**Sus scrofa N-acetylglucosamine-1-phosphate transferase subunit gamma (GNPTG) [F1RFZ5]**

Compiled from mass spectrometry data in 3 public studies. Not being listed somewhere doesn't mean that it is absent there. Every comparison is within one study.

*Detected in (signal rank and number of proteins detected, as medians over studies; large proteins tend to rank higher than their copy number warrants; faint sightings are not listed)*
- anterior pituitary cells; #2900 of 6400 (1 study)
- pancreas; #3400 of 6900 (1 study)

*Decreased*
- blood plasma of female Yorkshire pigs depleted of abundant proteins, 36 h into the experiment; abdominal sepsis with early APRV vs sham laparotomy: 1.9x (n=4)